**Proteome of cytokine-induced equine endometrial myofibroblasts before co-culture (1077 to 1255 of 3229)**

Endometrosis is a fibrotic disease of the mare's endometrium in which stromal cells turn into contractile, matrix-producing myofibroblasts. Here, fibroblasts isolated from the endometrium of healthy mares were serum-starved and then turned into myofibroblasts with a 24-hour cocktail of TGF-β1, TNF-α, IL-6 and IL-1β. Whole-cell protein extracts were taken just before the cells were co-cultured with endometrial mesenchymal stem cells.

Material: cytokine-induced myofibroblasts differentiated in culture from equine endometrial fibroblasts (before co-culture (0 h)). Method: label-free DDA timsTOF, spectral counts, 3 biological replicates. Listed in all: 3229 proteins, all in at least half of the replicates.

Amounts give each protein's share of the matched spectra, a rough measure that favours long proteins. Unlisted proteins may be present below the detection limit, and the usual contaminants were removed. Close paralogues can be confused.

| rank | gene | protein | amount (%) |
| --- | --- | --- | --- |
| 1077 | THUMPD1 | THUMP domain containing 1 | 0.024 |
| 1078 | EIF1B | Eukaryotic translation initiation factor 1B | 0.024 |
| 1079 | AGO2 | Protein argonaute-2 | 0.024 |
| 1080 | IRF3 | Interferon regulatory factor 3 | 0.024 |
| 1081 | LMNB2 | Lamin B2 | 0.024 |
| 1082 | APEH | Acylamino-acid-releasing enzyme | 0.024 |
| 1083 | SH3PXD2B | SH3 and PX domains 2B | 0.024 |
| 1084 | TKFC | Triokinase/FMN cyclase | 0.024 |
| 1085 | LOC100051754 | Prothymosin alpha | 0.024 |
| 1086 | CRIP1 | Cysteine rich protein 1 | 0.024 |
| 1087 | NQO1 | NAD(P)H dehydrogenase [quinone] 1 | 0.024 |
| 1088 | ERAP1 | Aminopeptidase | 0.024 |
| 1089 | LAD1 | Ladinin 1 | 0.024 |
| 1090 | STT3A | Dolichyl-diphosphooligosaccharide--protein glycosyltransferase subunit STT3A | 0.024 |
| 1091 | OSGEP | N(6)-L-threonylcarbamoyladenine synthase | 0.024 |
| 1092 | PTPN12 | Tyrosine-protein phosphatase non-receptor type 12 | 0.024 |
| 1093 | XPO1 | Exportin 1 | 0.024 |
| 1094 | RPL13 | 60S ribosomal protein L13 | 0.024 |
| 1095 | SNRPD2 | Small nuclear ribonucleoprotein Sm D2 | 0.024 |
| 1096 | GSR | Glutathione reductase | 0.024 |
| 1097 | PPP1CB | Serine/threonine-protein phosphatase | 0.024 |
| 1098 | GNAQ | Guanine nucleotide-binding protein subunit alpha | 0.024 |
| 1099 | COPS5 | COP9 signalosome subunit 5 | 0.024 |
| 1100 | UBR4 | Ubiquitin protein ligase E3 component n-recognin 4 | 0.024 |
| 1101 | A0A9L0S4V0 | High mobility group nucleosome binding domain 1 | 0.024 |
| 1102 | SNX4 | Sorting nexin 4 | 0.024 |
| 1103 | LOC100059239 | C4a anaphylatoxin | 0.024 |
| 1104 | PTTG1IP | PTTG1 interacting protein | 0.024 |
| 1105 | STT3B | dolichyl-diphosphooligosaccharide--protein glycotransferase | 0.024 |
| 1106 | KPNA6 | Importin subunit alpha | 0.024 |
| 1107 | PCMT1 | Protein-L-isoaspartate O-methyltransferase | 0.024 |
| 1108 | CYP51A1 | Lanosterol 14-alpha demethylase | 0.024 |
| 1109 | RUNDC1 | 60S ribosomal protein L27 | 0.024 |
| 1110 | PSPC1 | Paraspeckle component 1 | 0.024 |
| 1111 | NUP93 | Nuclear pore complex protein Nup93 | 0.024 |
| 1112 | ASRGL1 | Isoaspartyl peptidase/L-asparaginase | 0.024 |
| 1113 | QDPR | Dihydropteridine reductase | 0.024 |
| 1114 | FHL1 | Four and a half LIM domains 1 | 0.024 |
| 1115 | HIBADH | 3-hydroxyisobutyrate dehydrogenase | 0.024 |
| 1116 | MPRIP | Myosin phosphatase Rho interacting protein | 0.024 |
| 1117 | GLA | Alpha-galactosidase | 0.024 |
| 1118 | TCEA1 | Transcription elongation factor | 0.024 |
| 1119 | NRAS | small monomeric GTPase | 0.023 |
| 1120 | SERPINB2 | Serpin family B member 2 | 0.023 |
| 1121 | M6PR | Mannose-6-phosphate receptor, cation dependent | 0.023 |
| 1122 | TUBB4B | Tubulin beta chain | 0.023 |
| 1123 | TPMT | Thiopurine S-methyltransferase | 0.023 |
| 1124 | PPM1B | protein-serine/threonine phosphatase | 0.023 |
| 1125 | DRG1 | Developmentally regulated GTP binding protein 1 | 0.023 |
| 1126 | PC | Pyruvate carboxylase | 0.023 |
| 1127 | STOM | Stomatin | 0.023 |
| 1128 | MRPL12 | Mitochondrial ribosomal protein L12 | 0.023 |
| 1129 | ABR | Active breakpoint cluster region-related protein | 0.023 |
| 1130 | DNAJB1 | DnaJ heat shock protein family (Hsp40) member B1 | 0.023 |
| 1131 | KHDRBS1 | KH RNA binding domain containing, signal transduction associated 1 | 0.023 |
| 1132 | DHX9 | RNA helicase | 0.023 |
| 1133 | A0A3Q2HE43 | FUS RNA binding protein | 0.023 |
| 1134 | PPP3CA | Serine/threonine-protein phosphatase | 0.023 |
| 1135 | TMOD1 | Tropomodulin 1 | 0.023 |
| 1136 | ADRM1 | ADRM1 26S proteasome ubiquitin receptor | 0.023 |
| 1137 | CRISPLD2 | Cysteine rich secretory protein LCCL domain containing 2 | 0.023 |
| 1138 | GPX8 | Glutathione peroxidase | 0.023 |
| 1139 | ENOPH1 | Enolase-phosphatase E1 | 0.023 |
| 1140 | RAB11A | Ras-related protein Rab-11A | 0.023 |
| 1141 | TSNAX | Translin-associated protein X | 0.023 |
| 1142 | ETFB | Electron transfer flavoprotein subunit beta | 0.023 |
| 1143 | DNAJC3 | DnaJ homolog subfamily C member 3 | 0.023 |
| 1144 | EMD | Emerin | 0.023 |
| 1145 | GMPPA | Mannose-1-phosphate guanyltransferase alpha | 0.023 |
| 1146 | F7D281 | IF rod domain-containing protein | 0.023 |
| 1147 | IPO9 | Importin 9 | 0.023 |
| 1148 | PDLIM2 | PDZ and LIM domain protein 2 | 0.023 |
| 1149 | HTRA3 | HtrA serine peptidase 3 | 0.023 |
| 1150 | DAZAP1 | DAZ associated protein 1 | 0.023 |
| 1151 | MXRA5 | Matrix remodeling associated 5 | 0.023 |
| 1152 | ADPRS | ADP-ribosylserine hydrolase | 0.023 |
| 1153 | NCBP1 | Nuclear cap binding protein subunit 1 | 0.023 |
| 1154 | DDR2 | receptor protein-tyrosine kinase | 0.022 |
| 1155 | TCIRG1 | V-type proton ATPase subunit a | 0.022 |
| 1156 | A0A9L0S6X0 | Large ribosomal subunit protein uL5 | 0.022 |
| 1157 | DCN | Decorin | 0.022 |
| 1158 | PITRM1 | Presequence protease, mitochondrial | 0.022 |
| 1159 | KANK2 | KN motif and ankyrin repeat domain-containing protein 2 | 0.022 |
| 1160 | PLAUR | Urokinase plasminogen activator surface receptor | 0.022 |
| 1161 | ABCB6 | ATP-binding cassette sub-family B member 6 | 0.022 |
| 1162 | GOT1 | Aspartate aminotransferase | 0.022 |
| 1163 | CLINT1 | Clathrin interactor 1 | 0.022 |
| 1164 | GNAS | Guanine nucleotide-binding protein G(s) subunit alpha | 0.022 |
| 1165 | GSK3B | Glycogen synthase kinase-3 beta | 0.022 |
| 1166 | SNU13 | NHP2-like protein 1 | 0.022 |
| 1167 | FDPS | Farnesyl pyrophosphate synthase | 0.022 |
| 1168 | NSF | Vesicle-fusing ATPase | 0.022 |
| 1169 | RBMX | RNA binding motif protein X-linked | 0.022 |
| 1170 | COPS3 | COP9 signalosome complex subunit 3 | 0.022 |
| 1171 | NUP153 | Nucleoporin 153 | 0.022 |
| 1172 | TARDBP | TAR DNA-binding protein 43 | 0.022 |
| 1173 | TXLNA | Taxilin alpha | 0.022 |
| 1174 | BLVRB | Biliverdin reductase B | 0.022 |
| 1175 | INHCA | Serotransferrin | 0.022 |
| 1176 | UFD1 | Ubiquitin recognition factor in ER associated degradation 1 | 0.022 |
| 1177 | NRP2 | Neuropilin | 0.022 |
| 1178 | SNRPA1 | Small nuclear ribonucleoprotein polypeptide A' | 0.022 |
| 1179 | UBXN7 | UBX domain protein 7 | 0.022 |
| 1180 | GGPS1 | Geranylgeranyl diphosphate synthase 1 | 0.022 |
| 1181 | C7H11orf54 | Chromosome 7 C11orf54 homolog | 0.022 |
| 1182 | TTC38 | Tetratricopeptide repeat protein 38 | 0.022 |
| 1183 | RPS25 | Small ribosomal subunit protein eS25 | 0.022 |
| 1184 | DPP9 | Myeloid derived growth factor | 0.022 |
| 1185 | NPTN | Neuroplastin | 0.022 |
| 1186 | CNP | 2',3'-cyclic-nucleotide 3'-phosphodiesterase | 0.022 |
| 1187 | EWSR1 | EWS RNA binding protein 1 | 0.022 |
| 1188 | TTYH3 | Protein tweety homolog | 0.022 |
| 1189 | TFPI2 | Tissue factor pathway inhibitor | 0.022 |
| 1190 | EEF1E1 | Eukaryotic translation elongation factor 1 epsilon 1 | 0.022 |
| 1191 | ACOT9 | Acyl-CoA thioesterase 9 | 0.022 |
| 1192 | SDF4 | 45 kDa calcium-binding protein | 0.022 |
| 1193 | FLOT2 | Flotillin | 0.022 |
| 1194 | PURA | Purine rich element binding protein A | 0.022 |
| 1195 | PPP4C | Serine/threonine-protein phosphatase | 0.022 |
| 1196 | PSMB6 | Proteasome subunit beta | 0.022 |
| 1197 | FLOT1 | Flotillin | 0.022 |
| 1198 | SLC16A1 | Monocarboxylate transporter 1 | 0.022 |
| 1199 | CSK | Tyrosine-protein kinase | 0.022 |
| 1200 | CPOX | coproporphyrinogen oxidase | 0.022 |
| 1201 | UAP1 | UDP-N-acetylglucosamine pyrophosphorylase 1 | 0.022 |
| 1202 | ADH5 | Alcohol dehydrogenase class-3 | 0.022 |
| 1203 | ECPAS | Ecm29 proteasome adaptor and scaffold | 0.022 |
| 1204 | ISOC1 | Isochorismatase domain-containing protein 1 | 0.022 |
| 1205 | STAU1 | Staufen double-stranded RNA binding protein 1 | 0.022 |
| 1206 | JPT2 | Jupiter microtubule associated homolog 2 | 0.022 |
| 1207 | IST1 | IST1 homolog | 0.021 |
| 1208 | RPL18A | 60S ribosomal protein L18a | 0.021 |
| 1209 | MAMDC4 | 14 kDa phosphohistidine phosphatase | 0.021 |
| 1210 | SGTA | Small glutamine rich tetratricopeptide repeat co-chaperone alpha | 0.021 |
| 1211 | CNPY3 | Canopy FGF signaling regulator 3 | 0.021 |
| 1212 | CD81 | Tetraspanin | 0.021 |
| 1213 | CRLF1 | Cytokine receptor like factor 1 | 0.021 |
| 1214 | MAP2K1 | Dual specificity mitogen-activated protein kinase kinase 1 | 0.021 |
| 1215 | TRAP1 | TNF receptor associated protein 1 | 0.021 |
| 1216 | LSM4 | U6 snRNA-associated Sm-like protein LSm4 | 0.021 |
| 1217 | LAMTOR2 | Late endosomal/lysosomal adaptor, MAPK and MTOR activator 2 | 0.021 |
| 1218 | RPL13A | Large ribosomal subunit protein uL13 | 0.021 |
| 1219 | RPL38 | Large ribosomal subunit protein eL38 | 0.021 |
| 1220 | PIP4K2A | Phosphatidylinositol 5-phosphate 4-kinase type-2 alpha | 0.021 |
| 1221 | PSMD7 | Proteasome 26S subunit, non-ATPase 7 | 0.021 |
| 1222 | PLAA | Phospholipase A2 activating protein | 0.021 |
| 1223 | ATP6V1D | V-type proton ATPase subunit D | 0.021 |
| 1224 | COX5A | Cytochrome c oxidase subunit 5A, mitochondrial | 0.021 |
| 1225 | PRRC2C | Proline rich coiled-coil 2C | 0.021 |
| 1226 | SH3D19 | SH3 domain containing 19 | 0.021 |
| 1227 | SEC22B | SEC22 homolog B, vesicle trafficking protein | 0.021 |
| 1228 | DHCR24 | 24-dehydrocholesterol reductase | 0.021 |
| 1229 | STIM1 | Stromal interaction molecule 1 | 0.021 |
| 1230 | SEMA3C | Semaphorin-3C | 0.021 |
| 1231 | TMED2 | Transmembrane p24 trafficking protein 2 | 0.021 |
| 1232 | PPIH | Peptidyl-prolyl cis-trans isomerase | 0.021 |
| 1233 | RO60 | Ro60, Y RNA binding protein | 0.021 |
| 1234 | MAGOH | Mago homolog, exon junction complex subunit | 0.021 |
| 1235 | CDC42EP1 | CDC42 effector protein 1 | 0.021 |
| 1236 | PML | PML nuclear body scaffold | 0.021 |
| 1237 | TIMP2 | Metalloproteinase inhibitor 2 | 0.021 |
| 1238 | FXR1 | RNA-binding protein FXR1 | 0.021 |
| 1239 | RABEP1 | Rabaptin, RAB GTPase binding effector protein 1 | 0.021 |
| 1240 | ACOT7 | Acyl-CoA thioesterase 7 | 0.021 |
| 1241 | EIF3K | Eukaryotic translation initiation factor 3 subunit K | 0.021 |
| 1242 | FUCA1 | Alpha-L-fucosidase | 0.021 |
| 1243 | DNM1 | dynamin GTPase | 0.021 |
| 1244 | CASP3 | Caspase-3 | 0.021 |
| 1245 | ETFA | Electron transfer flavoprotein subunit alpha | 0.021 |
| 1246 | SNRPA | U1 small nuclear ribonucleoprotein A | 0.021 |
| 1247 | COL12A1 | Collagen type XII alpha 1 chain | 0.021 |
| 1248 | DLAT | Acetyltransferase component of pyruvate dehydrogenase complex | 0.021 |
| 1249 | CRELD2 | protein disulfide-isomerase | 0.021 |
| 1250 | ERC1 | ELKS/RAB6-interacting/CAST family member 1 | 0.021 |
| 1251 | HMOX2 | heme oxygenase (biliverdin-producing) | 0.021 |
| 1252 | CASK | Calcium/calmodulin dependent serine protein kinase | 0.021 |
| 1253 | HSPBP1 | HSPA (Hsp70) binding protein 1 | 0.021 |
| 1254 | PPME1 | Protein phosphatase methylesterase 1 | 0.021 |
| 1255 | DDX21 | RNA helicase | 0.02 |